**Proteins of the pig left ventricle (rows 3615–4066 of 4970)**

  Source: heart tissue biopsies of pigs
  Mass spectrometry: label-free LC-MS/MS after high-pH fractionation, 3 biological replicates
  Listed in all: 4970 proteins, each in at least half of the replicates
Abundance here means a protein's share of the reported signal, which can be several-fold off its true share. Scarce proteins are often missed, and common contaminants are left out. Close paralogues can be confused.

rank,gene,protein_name,abundance (ppm)
3615,AFAP1L2,actin filament associated protein 1-like 2,6
3616,ACSL3,acyl-CoA synthetase long-chain family member 3,6
3617,BCCIP,BRCA2 and CDKN1A interacting protein,6
3618,ENSSSCG00000021710,phosphomannomutase 2,6
3619,POLR1A,"polymerase (RNA) I polypeptide A, 194kDa",6
3620,ENSSSCG00000030865,Uncharacterized protein,6
3621,NISCH,nischarin,6
3622,LEMD3,LEM domain containing 3,6
3623,STAB1,stabilin 1,6
3624,SERPINE2,"Sus scrofa nexin-1 (PN-1), mRNA.",6
3625,VASN,vasorin,6
3626,ENSSSCG00000025215,Uncharacterized protein,6
3627,EIF2B4,"eukaryotic translation initiation factor 2B, subunit 4 delta, 67kDa",6
3628,SRF,serum response factor (c-fos serum response element-binding transcription factor),6
3629,NOLC1,nucleolar and coiled-body phosphoprotein 1,6
3630,ENSSSCG00000009934,potassium channel tetramerization domain containing 10,6
3631,ENSSSCG00000024616,Uncharacterized protein,6
3632,ENSSSCG00000008588,"FK506 binding protein 1B, 12.6 kDa",6
3633,PRKG1,cGMP-dependent protein kinase 1,6
3634,NT5E,"5-nucleotidase, ecto (CD73)",6
3635,ENSSSCG00000003528,Uncharacterized protein,5.9
3636,PSMG3,"proteasome (prosome, macropain) assembly chaperone 3",5.9
3637,SORD,sorbitol dehydrogenase,5.9
3638,LGALS3,"Sus scrofa lectin, galactoside-binding, soluble, 3 (LGALS3), mRNA.",5.9
3639,TUBB4A,"tubulin, beta 4A class IVa",5.9
3640,WDR26,WD repeat domain 26,5.9
3641,SELENOF,Selenoprotein F,5.9
3642,AIDA,"axin interactor, dorsalization associated",5.9
3643,ZNF638,,5.9
3644,BTD,Uncharacterized protein,5.9
3645,NRIP2,nuclear receptor interacting protein 2,5.9
3646,ENSSSCG00000027524,Uncharacterized protein,5.9
3647,RBM27,Uncharacterized protein,5.9
3648,TAOK1,Uncharacterized protein,5.9
3649,ENSSSCG00000028904,,5.9
3650,SCYL2,Uncharacterized protein,5.9
3651,XPO4,exportin 4,5.9
3652,ANKLE2,ankyrin repeat and LEM domain containing 2,5.9
3653,ENSSSCG00000023335,cytochrome c oxidase assembly factor 5,5.9
3654,ENSSSCG00000016021,Uncharacterized protein,5.9
3655,CSRP2,cysteine and glycine-rich protein 2,5.9
3656,LAD1,ladinin 1,5.8
3657,ENSSSCG00000007347,Uncharacterized protein,5.8
3658,TRAPPC12,trafficking protein particle complex 12,5.8
3659,CYBRD1,"Sus scrofa cytochrome b reductase 1 (CYBRD1), mRNA.",5.8
3660,EFEMP2,EGF containing fibulin-like extracellular matrix protein 2,5.8
3661,ENPEP,glutamyl aminopeptidase (aminopeptidase A),5.8
3662,PAF1,Uncharacterized protein,5.8
3663,ENSSSCG00000030700,drebrin 1,5.8
3664,UXS1,UDP-glucuronate decarboxylase 1,5.8
3665,RPTOR,Uncharacterized protein,5.8
3666,DDHD2,DDHD domain containing 2,5.8
3667,ERLEC1,endoplasmic reticulum lectin 1,5.8
3668,F5,"coagulation factor V (proaccelerin, labile factor)",5.8
3669,ARHGAP31,Uncharacterized protein,5.8
3670,PSAT1,phosphoserine aminotransferase 1,5.8
3671,TCAF1,"family with sequence similarity 115, member A",5.8
3672,ENSSSCG00000029475,Uncharacterized protein,5.8
3673,ENSSSCG00000028960,Uncharacterized protein,5.7
3674,MCRIP2,"family with sequence similarity 195, member A",5.7
3675,SSR1,"signal sequence receptor, alpha",5.7
3676,PPP1R14A,"Sus scrofa protein phosphatase 1, regulatory (inhibitor) subunit 14A (PPP1R14A), mRNA.",5.7
3677,INPP5F,Uncharacterized protein,5.7
3678,PPIP5K1,diphosphoinositol pentakisphosphate kinase 1,5.7
3679,ZNF512,zinc finger protein 512,5.7
3680,CEND1,Cell cycle exit and neuronal differentiation protein 1,5.7
3681,GREB1L,growth regulation by estrogen in breast cancer-like,5.7
3682,ENY2,,5.7
3683,UCK1,uridine-cytidine kinase 1,5.7
3684,ENSSSCG00000010154,tubulin folding cofactor E,5.7
3685,ERGIC2,ERGIC and golgi 2,5.7
3686,ENSSSCG00000024951,Rho GTPase activating protein 17,5.7
3687,UBL7,,5.7
3688,AUP1,ancient ubiquitous protein 1,5.7
3689,CCPG1,cell cycle progression 1,5.6
3690,SLIT3,slit homolog 3 (Drosophila),5.6
3691,HACL1,Uncharacterized protein,5.6
3692,ENSSSCG00000010053,sperm antigen with calponin homology and coiled-coil domains 1-like,5.6
3693,ENSSSCG00000004122,"epilepsy, progressive myoclonus type 2A, Lafora disease (laforin)",5.6
3694,CDH11,"cadherin 11, type 2, OB-cadherin (osteoblast)",5.6
3695,XRCC5,X-ray repair complementing defective repair in Chinese hamster cells 5 (double-strand-break rejoining),5.6
3696,PLOD2,"procollagen-lysine, 2-oxoglutarate 5-dioxygenase 2",5.6
3697,TSN,translin,5.6
3698,MDC1,mediator of DNA-damage checkpoint 1,5.6
3699,DENND4C,DENN/MADD domain containing 4C,5.6
3700,SFRP1,secreted frizzled-related protein 1,5.6
3701,CLPTM1,cleft lip and palate associated transmembrane protein 1,5.6
3702,LMF2,lipase maturation factor 2,5.6
3703,ADSS,adenylosuccinate synthetase isozyme 2,5.6
3704,UROS,uroporphyrinogen III synthase,5.6
3705,PADI2,Uncharacterized protein,5.5
3706,ENSSSCG00000027995,Uncharacterized protein,5.5
3707,PPP6R1,"protein phosphatase 6, regulatory subunit 1",5.5
3708,ARFGEF1,ADP-ribosylation factor guanine nucleotide-exchange factor 1 (brefeldin A-inhibited),5.5
3709,CHD1L,chromodomain helicase DNA binding protein 1-like,5.5
3710,MYEF2,myelin expression factor 2,5.5
3711,PON1,"Sus scrofa paraoxonase 1 (PON1), mRNA.",5.5
3712,COL4A2,"collagen, type IV, alpha 2",5.5
3713,TTC37,Uncharacterized protein,5.5
3714,ENSSSCG00000030390,peptidylprolyl isomerase (cyclophilin)-like 1,5.5
3715,ASB11,"ankyrin repeat and SOCS box containing 11, E3 ubiquitin protein ligase",5.5
3716,RRAGA,Ras-related GTP binding A,5.5
3717,GGT5,gamma-glutamyltransferase 5,5.5
3718,FAM210B,"Sus scrofa chromosome 20 open reading frame 108 ortholog (C17H20orf108), mRNA.",5.5
3719,RNF20,,5.5
3720,RCCD1,RCC1 domain containing 1,5.5
3721,DCAF1,Vpr (HIV-1) binding protein,5.5
3722,SPCS3,signal peptidase complex subunit 3 homolog (S. cerevisiae),5.5
3723,ZC3H14,zinc finger CCCH-type containing 14,5.5
3724,LARP7,"Sus scrofa La ribonucleoprotein domain family, member 7 (LARP7), mRNA.",5.4
3725,SMIM26,long intergenic non-protein coding RNA 493,5.4
3726,TTC21B,Uncharacterized protein,5.4
3727,GTF2B,general transcription factor IIB,5.4
3728,SPRYD7,SPRY domain containing 7,5.4
3729,ENSSSCG00000022362,,5.4
3730,ENSSSCG00000027613,triadin,5.4
3731,PDZD8,PDZ domain containing 8,5.4
3732,KDM3B,lysine (K)-specific demethylase 3B,5.4
3733,MYO1B,,5.4
3734,CCDC86,coiled-coil domain containing 86,5.4
3735,GPALPP1,GPALPP motifs containing 1,5.4
3736,FMR1,Uncharacterized protein,5.4
3737,ENSSSCG00000024944,,5.4
3738,LPIN1,"Sus scrofa lipin 1 (LPIN1), mRNA.",5.4
3739,CHMP6,charged multivesicular body protein 6,5.4
3740,SLC12A2,"solute carrier family 12 (sodium/potassium/chloride transporter), member 2",5.4
3741,ANKRD13A,,5.4
3742,NFYC,"nuclear transcription factor Y, gamma",5.4
3743,KDM1A,lysine (K)-specific demethylase 1A,5.4
3744,DCAF6,,5.4
3745,ENSSSCG00000015934,peptidylprolyl isomerase G (cyclophilin G),5.3
3746,C15orf61,chromosome 15 open reading frame 61,5.3
3747,CTPS1,CTP synthase 1,5.3
3748,NOSIP,nitric oxide synthase interacting protein,5.3
3749,ENSSSCG00000015737,Uncharacterized protein,5.3
3750,FOXK1,forkhead box K1,5.3
3751,SCN3A,"sodium channel, voltage-gated, type III, alpha subunit",5.3
3752,ENSSSCG00000022457,nucleolar protein 3 (apoptosis repressor with CARD domain),5.3
3753,MAZ,MYC-associated zinc finger protein (purine-binding transcription factor),5.3
3754,ADPRH,ADP-ribosylarginine hydrolase,5.3
3755,PPP1R3D,"protein phosphatase 1, regulatory subunit 3D",5.3
3756,NCOA5,nuclear receptor coactivator 5,5.3
3757,UNC119B,unc-119 homolog B (C. elegans),5.3
3758,ATP6V0A1,Uncharacterized protein,5.3
3759,CORO6,Uncharacterized protein,5.3
3760,VAV1,vav 1 guanine nucleotide exchange factor,5.3
3761,MTERF4,mitochondrial transcription termination factor 4,5.2
3762,SEC24B,SEC24 family member B,5.2
3763,FRY,furry homolog (Drosophila),5.2
3764,DHDH,"Trans-1,2-dihydrobenzene-1,2-diol dehydrogenase",5.2
3765,PLEKHF1,"pleckstrin homology domain containing, family F (with FYVE domain) member 1",5.2
3766,ENSSSCG00000000543,coiled-coil domain containing 91,5.2
3767,PBX1,,5.2
3768,EMC8,ER membrane protein complex subunit 8,5.2
3769,AVEN,"apoptosis, caspase activation inhibitor",5.2
3770,SERPINA7,"Sus scrofa serpin peptidase inhibitor, clade A (alpha-1 antiproteinase, antitrypsin), member 7 (SERPINA7), mRNA.",5.2
3771,ENSSSCG00000029976,Uncharacterized protein,5.2
3772,POLR1C,"polymerase (RNA) I polypeptide C, 30kDa",5.1
3773,ZNF768,zinc finger protein 768,5.1
3774,TNIP1,TNFAIP3 interacting protein 1,5.1
3775,GOLM1,Uncharacterized protein,5.1
3776,ATF1,"Sus scrofa cAMP responsive element binding protein 1 (CREB1), mRNA.",5.1
3777,GPX8,glutathione peroxidase 8 (putative),5.1
3778,ELP2,elongator acetyltransferase complex subunit 2,5.1
3779,DNAAF5,Uncharacterized protein,5.1
3780,MT-ND5,NADH-ubiquinone oxidoreductase chain 5,5.1
3781,ENSSSCG00000023278,Uncharacterized protein,5.1
3782,ZC3HC1,"zinc finger, C3HC-type containing 1",5.1
3783,ENSSSCG00000004224,HD domain containing 2,5.1
3784,DFFA,"DNA fragmentation factor, 45kDa, alpha polypeptide",5.1
3785,EIF2B5,"eukaryotic translation initiation factor 2B, subunit 5 epsilon, 82kDa",5.1
3786,THUMPD2,THUMP domain containing 2,5.1
3787,VIPAS39,"VPS33B interacting protein, apical-basolateral polarity regulator, spe-39 homolog",5
3788,ENSSSCP00000011158,membrane-associated ring finger (C3HC4) 5,5
3789,ZMAT2,"zinc finger, matrin-type 2",5
3790,RIPOR1,"family with sequence similarity 65, member A",5
3791,LBP,"Sus scrofa lipopolysaccharide binding protein (LBP), mRNA.",5
3792,CDC42EP4,CDC42 effector protein (Rho GTPase binding) 4,5
3793,ENSSSCG00000021603,Uncharacterized protein,5
3794,CHERP,calcium homeostasis endoplasmic reticulum protein,5
3795,ENSSSCG00000010192,"RAB4A, member RAS oncogene family",5
3796,SLC2A3,Uncharacterized protein,5
3797,ENSSSCG00000025044,Uncharacterized protein,5
3798,ATG5,autophagy related 5,5
3799,IPO4,importin 4,5
3800,NCOR2,"Sus scrofa nuclear receptor corepressor 2 (LOC733643), mRNA.",5
3801,BSDC1,BSD domain containing 1,5
3802,MT-ND2,NADH-ubiquinone oxidoreductase chain 2,5
3803,PHF11,PHD finger protein 11,5
3804,ENSSSCG00000030131,chromosome 15 open reading frame 40,5
3805,TRAFD1,TRAF-type zinc finger domain containing 1,4.9
3806,IGFBP5,Uncharacterized protein,4.9
3807,ENSSSCG00000027723,Uncharacterized protein,4.9
3808,NPY,Pro-neuropeptide Y Neuropeptide Y C-flanking peptide of NPY,4.9
3809,RNF207,ring finger protein 207,4.9
3810,M6PR,mannose-6-phosphate receptor (cation dependent),4.9
3811,ARAP1,"ArfGAP with RhoGAP domain, ankyrin repeat and PH domain 1",4.9
3812,SIPA1,Uncharacterized protein,4.9
3813,SCYL1,SCY1-like 1 (S. cerevisiae),4.9
3814,ENSSSCG00000023886,"replication protein A3, 14kDa",4.9
3815,ARAF,Serine/threonine-protein kinase A-Raf,4.9
3816,CTSS,cathepsin S,4.9
3817,RABGAP1,,4.9
3818,CD58,lymphocyte function-associated antigen 3,4.9
3819,ENSSSCG00000022345,Uncharacterized protein,4.9
3820,ENSSSCG00000008774,"TBC1 (tre-2/USP6, BUB2, cdc16) domain family, member 1",4.9
3821,MTERFD3,mitochondrial transcription termination factor 2,4.9
3822,NOSTRIN,nitric oxide synthase trafficking,4.9
3823,CWC27,CWC27 spliceosome-associated protein homolog (S. cerevisiae),4.9
3824,LRBA,,4.9
3825,KLC2,kinesin light chain 2,4.9
3826,EXOSC10,exosome component 10,4.9
3827,SRSF9,serine/arginine-rich splicing factor 9,4.9
3828,PTPRK,"protein tyrosine phosphatase, receptor type, K",4.9
3829,GNS,glucosamine (N-acetyl)-6-sulfatase,4.9
3830,STX5,syntaxin 5,4.9
3831,ENSSSCG00000013146,"family with sequence similarity 111, member A",4.8
3832,TBC1D9B,"TBC1 domain family, member 9B (with GRAM domain)",4.8
3833,SPTLC1,"serine palmitoyltransferase, long chain base subunit 1",4.8
3834,CEP41,centrosomal protein 41kDa,4.8
3835,CCDC25,coiled-coil domain containing 25,4.8
3836,PIGT,Uncharacterized protein,4.8
3837,TEX2,testis expressed 2,4.8
3838,STK3,serine/threonine kinase 3,4.8
3839,ENSSSCG00000022908,,4.8
3840,TM9SF3,transmembrane 9 superfamily member 3,4.8
3841,CCAR1,cell division cycle and apoptosis regulator 1,4.8
3842,TBC1D8B,"TBC1 domain family, member 8B (with GRAM domain)",4.8
3843,ENSSSCG00000017336,hexamethylene bis-acetamide inducible 1,4.8
3844,SPCS1,"Sus scrofa signal peptidase complex subunit 1 homolog (S. cerevisiae) (SPCS1), mRNA.",4.8
3845,ENSSSCG00000016408,,4.8
3846,SMARCD2,"SWI/SNF related, matrix associated, actin dependent regulator of chromatin, subfamily d, member 2",4.8
3847,UBE2G1,ubiquitin-conjugating enzyme E2G 1,4.8
3848,MTSS1,metastasis suppressor 1,4.8
3849,TMEM214,transmembrane protein 214,4.8
3850,SETD7,Uncharacterized protein,4.8
3851,OARD1,Uncharacterized protein,4.8
3852,RWDD4,RWD domain containing 4,4.8
3853,EP300,E1A binding protein p300,4.8
3854,GNLY,granulysin,4.7
3855,EDC3,enhancer of mRNA decapping 3,4.7
3856,ENSSSCG00000029132,Uncharacterized protein,4.7
3857,EIF4E3,eukaryotic translation initiation factor 4E family member 3,4.7
3858,TDP2,tyrosyl-DNA phosphodiesterase 2,4.7
3859,APLP2,Uncharacterized protein,4.7
3860,ENSSSCG00000029088,Mitochondrial GTPase 1,4.7
3861,ENSSSCG00000004080,myc target 1,4.7
3862,MOSPD2,motile sperm domain containing 2,4.7
3863,MBD2,methyl-CpG binding domain protein 2,4.7
3864,ANKRD2,Uncharacterized protein,4.7
3865,MYO5A,Uncharacterized protein,4.7
3866,CDKN1B,"cyclin-dependent kinase inhibitor 1B (p27, Kip1)",4.7
3867,ENSSSCG00000021485,Uncharacterized protein,4.7
3868,RAB22A,"Sus scrofa RAB22A, member RAS oncogene family (RAB22A), mRNA.",4.7
3869,ALKBH7,"alkB, alkylation repair homolog 7 (E. coli)",4.7
3870,ANTXR2,anthrax toxin receptor 2,4.7
3871,SEH1L,SEH1-like (S. cerevisiae),4.7
3872,ENSSSCG00000028870,inter-alpha-trypsin inhibitor heavy chain 2,4.7
3873,EFR3B,EFR3 homolog B (S. cerevisiae),4.7
3874,PDE2A,Uncharacterized protein,4.7
3875,ENSSSCG00000029487,Uncharacterized protein,4.7
3876,DOHH,deoxyhypusine hydroxylase/monooxygenase,4.7
3877,RBM38,"Sus scrofa RNA binding motif protein 38 (RBM38), mRNA.",4.6
3878,ENSSSCG00000008205,Uncharacterized protein,4.6
3879,ENSSSCG00000011817,coiled-coil domain containing 50,4.6
3880,PISD,phosphatidylserine decarboxylase,4.6
3881,AKAP6,Uncharacterized protein,4.6
3882,ENSSSCG00000004428,Uncharacterized protein,4.6
3883,DOCK11,Uncharacterized protein,4.6
3884,HMGCS1,3-hydroxy-3-methylglutaryl-CoA synthase 1 (soluble),4.6
3885,SMNDC1,survival motor neuron domain containing 1,4.6
3886,GTSE1,G-2 and S-phase expressed 1,4.6
3887,C19orf25,chromosome 19 open reading frame 25,4.6
3888,ENSSSCG00000025390,Uncharacterized protein,4.6
3889,WBP2,WW domain binding protein 2,4.6
3890,UBXN7,UBX domain protein 7,4.6
3891,ENSSSCG00000012036,chromosome 21 open reading frame 59,4.6
3892,PPFIA3,"protein tyrosine phosphatase, receptor type, f polypeptide (PTPRF), interacting protein (liprin), alpha 3",4.6
3893,EXOC4,Uncharacterized protein,4.6
3894,LIG3,,4.6
3895,NUP50,Uncharacterized protein,4.6
3896,IRF3,"Sus scrofa interferon regulatory factor 3 (IRF3), mRNA.",4.6
3897,RNASEH1,ribonuclease H1,4.6
3898,TEFM,"transcription elongation factor, mitochondrial",4.6
3899,ENSSSCG00000022579,Uncharacterized protein,4.6
3900,ENSSSCG00000020698,,4.6
3901,EGLN1,egl-9 family hypoxia-inducible factor 1,4.6
3902,DOCK7,dedicator of cytokinesis 7,4.6
3903,TRIM59,,4.5
3904,ENSSSCG00000026681,,4.5
3905,PNPLA8,patatin-like phospholipase domain containing 8,4.5
3906,RAB24,"RAB24, member RAS oncogene family",4.5
3907,ENSSSCG00000027345,Uncharacterized protein,4.5
3908,OLFML2A,olfactomedin-like 2A,4.5
3909,RARRES2,retinoic acid receptor responder (tazarotene induced) 2,4.5
3910,CREG1,cellular repressor of E1A-stimulated genes 1,4.5
3911,TERF2,telomeric repeat binding factor 2,4.5
3912,ENSSSCG00000006221,Uncharacterized protein,4.5
3913,PNPLA2,"Sus scrofa patatin-like phospholipase domain containing 2 (PNPLA2), mRNA.",4.5
3914,CD2AP,CD2-associated protein,4.5
3915,SULF2,Uncharacterized protein,4.5
3916,FILIP1L,filamin A interacting protein 1-like,4.5
3917,MMGT1,membrane magnesium transporter 1,4.5
3918,SHARPIN,SHANK-associated RH domain interactor,4.5
3919,RIPK1,receptor (TNFRSF)-interacting serine-threonine kinase 1,4.5
3920,ENSSSCG00000020794,"general transcription factor IIF, polypeptide 2, 30kDa",4.5
3921,BROX,BRO1 domain and CAAX motif containing,4.5
3922,RAB8B,"RAB8B, member RAS oncogene family",4.5
3923,MSH2,"Sus scrofa mutS homolog 2, colon cancer, nonpolyposis type 1 (E. coli) (MSH2), mRNA.",4.5
3924,CDC37L1,cell division cycle 37-like 1,4.4
3925,METTL3,methyltransferase like 3,4.4
3926,ARF5,"Sus scrofa ADP-ribosylation factor 5 (ARF5), mRNA.",4.4
3927,ENSSSCG00000018038,tetratricopeptide repeat domain 19,4.4
3928,EOGT,EGF domain-specific O-linked N-acetylglucosamine (GlcNAc) transferase,4.4
3929,ENSSSCG00000007148,chromosome 20 open reading frame 27,4.4
3930,ENSSSCG00000025802,Uncharacterized protein,4.4
3931,FMO2,flavin containing monooxygenase 2 (non-functional),4.4
3932,PPIH,peptidylprolyl isomerase H (cyclophilin H),4.4
3933,FBLIM1,filamin binding LIM protein 1,4.4
3934,TMED7,transmembrane emp24 protein transport domain containing 7,4.4
3935,ULK3,unc-51 like kinase 3,4.4
3936,MTSS1L,metastasis suppressor 1-like,4.4
3937,ALOX15,arachidonate 15-lipoxygenase,4.4
3938,GPC4,glypican 4,4.3
3939,ATP6V1C1,"ATPase, H+ transporting, lysosomal 42kDa, V1 subunit C1",4.3
3940,MSI1,musashi RNA-binding protein 1,4.3
3941,CAMKK1,"calcium/calmodulin-dependent protein kinase kinase 1, alpha",4.3
3942,LYAR,Ly1 antibody reactive,4.3
3943,METTL17,methyltransferase like 17,4.3
3944,ARL8B,ADP-ribosylation factor-like 8B,4.3
3945,ENSSSCG00000024931,nudix (nucleoside diphosphate linked moiety X)-type motif 16,4.3
3946,PLIN2,"Sus scrofa perilipin 2 (PLIN2), mRNA.",4.3
3947,ZNF706,zinc finger protein 706,4.3
3948,ENSSSCG00000016235,Uncharacterized protein,4.3
3949,ENSSSCG00000021568,Uncharacterized protein,4.3
3950,POLR2G,polymerase (RNA) II (DNA directed) polypeptide G,4.3
3951,UBE3C,Uncharacterized protein,4.3
3952,MTMR3,myotubularin related protein 3,4.3
3953,VTI1B,vesicle transport through interaction with t-SNAREs 1B,4.3
3954,PPAN,peter pan homolog (Drosophila),4.3
3955,NELFA,negative elongation factor complex member A,4.3
3956,IL16,"Sus scrofa interleukin 16 (IL16), mRNA.",4.3
3957,GCOM1,polymerase (RNA) II (DNA directed) polypeptide M,4.3
3958,CHCHD1,coiled-coil-helix-coiled-coil-helix domain containing 1,4.3
3959,MINPP1,multiple inositol-polyphosphate phosphatase 1,4.2
3960,EIF2D,eukaryotic translation initiation factor 2D,4.2
3961,NUP107,Uncharacterized protein,4.2
3962,PTBP3,"Sus scrofa ROD1 regulator of differentiation 1 (S. pombe) (ROD1), mRNA.",4.2
3963,FRMD8,FERM domain containing 8,4.2
3964,C8orf33,chromosome 8 open reading frame 33,4.2
3965,RRP15,ribosomal RNA processing 15 homolog (S. cerevisiae),4.2
3966,ELP3,Uncharacterized protein,4.2
3967,DTD1,D-tyrosyl-tRNA deacylase 1,4.2
3968,ARRB2,"arrestin, beta 2",4.2
3969,PIR,pirin (iron-binding nuclear protein),4.2
3970,UBE2Q1,ubiquitin-conjugating enzyme E2Q family member 1,4.2
3971,ENSSSCG00000025550,chimerin 1,4.2
3972,ATPAF2,ATP synthase mitochondrial F1 complex assembly factor 2,4.2
3973,RBBP5,retinoblastoma binding protein 5,4.1
3974,ENSSSCG00000024308,,4.1
3975,ENSSSCG00000029382,Uncharacterized protein,4.1
3976,RBMS1,"RNA binding motif, single stranded interacting protein 1",4.1
3977,ENSSSCG00000028491,signal recognition particle 9kDa,4.1
3978,SMIM8,"Sus scrofa uncharacterized protein C6orf162 ortholog (C1H6orf162), mRNA.",4.1
3979,RIT1,"Sus scrofa Ras-like without CAAX 1 (RIT1), mRNA.",4.1
3980,ENSSSCG00000028978,,4.1
3981,SYNJ1,synaptojanin 1,4.1
3982,NKIRAS2,NFKB inhibitor interacting Ras-like 2,4.1
3983,MAP3K15,mitogen-activated protein kinase kinase kinase 15,4.1
3984,ENSSSCG00000026298,Uncharacterized protein,4.1
3985,COG1,component of oligomeric golgi complex 1,4.1
3986,MOCS3,Adenylyltransferase and sulfurtransferase MOCS3,4.1
3987,GALNT2,polypeptide N-acetylgalactosaminyltransferase 2,4.1
3988,NCALD,neurocalcin delta,4.1
3989,DNM1,dynamin 1,4.1
3990,HNRNPLL,heterogeneous nuclear ribonucleoprotein L-like,4.1
3991,ENSSSCG00000022262,,4.1
3992,POGZ,pogo transposable element with ZNF domain,4.1
3993,CREBBP,CREB binding protein,4.1
3994,ENSSSCG00000027687,,4.1
3995,LIMA1,LIM domain and actin binding 1,4.1
3996,RANBP10,Uncharacterized protein,4.1
3997,EXOSC6,exosome component 6,4
3998,HECTD4,Uncharacterized protein,4
3999,NOP2,NOP2 nucleolar protein,4
4000,KCNJ8,"potassium inwardly-rectifying channel, subfamily J, member 8",4
4001,GATAD2A,GATA zinc finger domain containing 2A,4
4002,RPL7L1,Large ribosomal subunit protein uL30,4
4003,IFI30,Gamma-interferon-inducible-lysosomal thiol reductase,4
4004,ACBD5,acyl-CoA binding domain containing 5,4
4005,PQBP1,Polyglutamine binding protein 1,4
4006,EXOSC7,exosome component 7,4
4007,CROT,carnitine O-octanoyltransferase,4
4008,ZBTB20,Uncharacterized protein,4
4009,MPDZ,multiple PDZ domain protein,4
4010,KIAA1468,,4
4011,ZC2HC1A,"zinc finger, C2HC-type containing 1A",4
4012,ENSSSCG00000022392,COP9 signalosome subunit 7B,4
4013,CASP6,"caspase 6, apoptosis-related cysteine peptidase",4
4014,ENSSSCG00000007322,NDRG family member 3,4
4015,ENSSSCG00000024989,"raftlin, lipid raft linker 1",4
4016,CGI-51,Uncharacterized protein,4
4017,ENSSSCG00000023323,Uncharacterized protein,3.9
4018,ENSSSCG00000030024,,3.9
4019,ENSSSCG00000029921,,3.9
4020,WDR47,WD repeat domain 47,3.9
4021,ENSSSCG00000023052,Uncharacterized protein,3.9
4022,SRGAP2,,3.9
4023,ENSSSCG00000007980,Uncharacterized protein,3.9
4024,NCOA3,nuclear receptor coactivator 3,3.9
4025,ENSSSCG00000007758,,3.9
4026,SH3D19,SH3 domain containing 19,3.9
4027,CCDC90B,coiled-coil domain containing 90B,3.9
4028,STAT2,Signal transducer and activator of transcription 2,3.9
4029,ENSSSCG00000010104,Uncharacterized protein,3.9
4030,ENSSSCG00000006822,Uncharacterized protein,3.9
4031,PLPP1,phosphatidic acid phosphatase type 2A,3.9
4032,POLR2H,polymerase (RNA) II (DNA directed) polypeptide H,3.9
4033,TMEM120A,transmembrane protein 120A,3.9
4034,GHDC,GH3 domain-containing protein,3.9
4035,ENSSSCG00000013783,Uncharacterized protein,3.9
4036,PARP4,Uncharacterized protein,3.8
4037,DNAJC1,,3.8
4038,ENSSSCG00000013369,,3.8
4039,LMAN2L,"Sus scrofa lectin, mannose-binding 2-like (LMAN2L), mRNA.",3.8
4040,APOC2,"Sus scrofa apolipoprotein C-II (APOC2), mRNA.",3.8
4041,ENSSSCG00000021050,Uncharacterized protein,3.8
4042,FKBP7,FK506 binding protein 7,3.8
4043,GRB14,growth factor receptor-bound protein 14,3.8
4044,PRNP,"Sus scrofa prion protein (PRNP), mRNA.",3.8
4045,UBAP1,Uncharacterized protein,3.8
4046,ENSSSCG00000024572,,3.8
4047,CRP,"Sus scrofa C-reactive protein, pentraxin-related (CRP), mRNA.",3.8
4048,TRAPPC13,trafficking protein particle complex 13,3.8
4049,ENSSSCG00000027264,Uncharacterized protein,3.8
4050,RSC1A1,"regulatory solute carrier protein, family 1, member 1",3.8
4051,FAM171A1,"family with sequence similarity 171, member A1",3.8
4052,NBAS,Uncharacterized protein,3.8
4053,SESN1,sestrin 1,3.8
4054,RBM42,RNA binding motif protein 42,3.8
4055,PDCD2,"Sus scrofa programmed cell death 2 (PDCD2), mRNA.",3.8
4056,CTSL,Procathepsin L,3.8
4057,FNBP1,formin binding protein 1,3.8
4058,URM1,ubiquitin related modifier 1,3.8
4059,NFYB,"nuclear transcription factor Y, beta",3.8
4060,SARM1,Sterile alpha and TIR motif-containing protein 1,3.8
4061,AP2S1,"adaptor-related protein complex 2, sigma 1 subunit",3.7
4062,ENSSSCG00000005241,Uncharacterized protein,3.7
4063,GNAI3,"Sus scrofa guanine nucleotide binding protein (G protein), alpha inhibiting activity polypeptide 3 (GNAI3), mRNA.",3.7
4064,SPATA5L1,spermatogenesis associated 5-like 1,3.7
4065,AACS,acetoacetyl-CoA synthetase,3.7
4066,CCDC186,coiled-coil domain containing 186,3.7